## Rattus norvegicus Ube2o (Ubiquitin-conjugating enzyme E2O)

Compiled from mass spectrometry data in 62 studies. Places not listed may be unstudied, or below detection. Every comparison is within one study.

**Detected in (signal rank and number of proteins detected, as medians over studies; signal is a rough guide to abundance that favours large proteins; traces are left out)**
- blood [#270 of 1400 (1 study)]
- Sertoli cells [#560 of 4400 (1 study)]
- neurointermediate lobe of pituitary [#780 of 7400 (2 studies, 660 to 890)]
- trigeminal ganglion [#680 of 4800 (1 study)]
- frontal cortex [#780 of 5800 (2 studies, 690 to 870)]
- spermatids [#700 of 4200 (1 study)]
- spermatocytes [#720 of 4300 (1 study)]
- heart primordium [#940 of 7200 (1 study)]
- spinal cord [#930 of 6700 (2 studies, 460 to 1400)]
- INS-1 cells [#840 of 5000 (1 study)]
- primitive heart tube [#1000 of 7100 (1 study)]
- cerebellar white matter [#850 of 4900 (1 study)]
- medial amygdala [#820 of 4500 (1 study)]
- medial prefrontal cortex [#840 of 4500 (1 study)]
- cerebellum molecular layer [#960 of 5100 (1 study)]
- spinal dorsal horn [#590 of 1700 (1 study)]
- cerebral cortex [#940 of 3900 (1 study)]
- nucleus accumbens [#1200 of 5900 (2 studies, 1000 to 1400)]
- cortical neurons [#930 of 3300 (2 studies, 860 to 1000)]
- hippocampus [#1100 of 4400 (9 studies, middle half 840 to 1200)]
- neocortex [#960 of 3300 (1 study)]
- brain [#1000 of 3600 (4 studies, 700 to 2100)]
- INS-1E cells [#1500 of 6300 (2 studies, 1400 to 1500)]
- heart [#1400 of 5500 (4 studies, 780 to 2200)]
- PC12 cells [#1200 of 3700 (2 studies, 900 to 1500)]
- RCS cells [#1200 of 3400 (1 study)]
- cultured neuronal cells [#1700 of 6300 (1 study)]
- left atrium [#1800 of 5600 (1 study)]
- right atrium [#1900 of 5700 (1 study)]
- visual cortex [#1200 of 1900 (1 study)]
- left ventricle [#2000 of 5400 (1 study)]
- testis [#2100 of 5600 (1 study)]
- right ventricle [#2100 of 5300 (1 study)]
- heart left ventricle [#1800 of 3600 (2 studies, 1400 to 2300)]
- cardiomyocytes [#2100 of 4700 (2 studies, 1600 to 2600)]
- astrocytes [#1900 of 3700 (1 study)]
- oligodendrocyte precursor cells [#2000 of 3400 (1 study)]
- lung [#3200 of 7600 (2 studies, 2500 to 3900)]
- skeletal muscle [#2200 of 3400 (1 study)]
- bone marrow mesenchymal stromal cells [#3400 of 7300 (1 study)]
- liver [#3800 of 5900 (2 studies, 2700 to 4800)]
- glomerulus [#4300 of 6200 (1 study)]

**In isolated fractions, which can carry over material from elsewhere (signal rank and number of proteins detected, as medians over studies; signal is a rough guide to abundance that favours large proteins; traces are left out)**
- INS-1E cells, cytoplasm [#660 of 6800 (1 study)]
- frontal cortex, synaptosomes [#830 of 6700 (1 study)]
- L6 myoblasts, membranes [#920 of 6200 (1 study)]
- hippocampus, synaptoneurosomes [#1000 of 3800 (1 study)]

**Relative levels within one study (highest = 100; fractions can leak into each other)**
- testis 100, skeletal muscle 81, lung 73, kidney 23
- fractions of INS-1E cells: cytoplasm 100, whole 27, nucleus 2, membranes 1

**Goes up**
- doxorubicin vs saline — hearts of young Sprague-Dawley rats, males and females pooled — 1.6-fold (n=6)
- pregnancy (day 18 of gestation) vs non-pregnant — liver of adult female Wistar rats — 2.9-fold (n=7)

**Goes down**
- angiotumoroid (tumor cells plus microvascular fragments) vs microvascular fragment spheroid — angiotumoroids of primary rat breast tumor cells co-cultured with adipose-derived microvascular fragments in low-attachment culture vs spheroids of rat adipose-derived microvascular fragments grown in low-attachment culture — 1.5-fold (n=4)

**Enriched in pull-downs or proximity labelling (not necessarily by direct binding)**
- TTBK2 pull-down vs GFP control — streptavidin pull-downs of biotinylated proteins from cultured rat cortical neurons expressing BioID2 fusions — quantified only in TTBK2 bait (n=3)

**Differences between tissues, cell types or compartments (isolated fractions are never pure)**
- defect callus with scaffold vs contralateral bone, non-diabetic rats, 21 days — femoral bone tissue of rats — 1.5-fold lower (n=4)
- defect callus with scaffold vs contralateral bone, diabetic rats, 21 days — femoral bone tissue of rats — 1.6-fold lower (n=4)
- cytoplasm vs total lysate — Rattus norvegicus INS-1E cells — 2.7-fold higher (n=3)
- membrane fraction vs total lysate — Rattus norvegicus INS-1E cells — 23-fold lower (n=3)
- nucleus vs total lysate — Rattus norvegicus INS-1E cells — 14-fold lower (n=3)
- lung vs kidney — Rattus norvegicus — 2.9-fold higher (n=4)
- leg muscle vs kidney — Rattus norvegicus — 3.6-fold higher (n=4)
- testis vs kidney — Rattus norvegicus — 4.3-fold higher (n=4)

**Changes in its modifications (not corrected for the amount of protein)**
- S244 phosphorylation (F1M403): hyperosmotic stress vs untreated — differentiated rat L6 myotubes — 2.8-fold higher (n=3)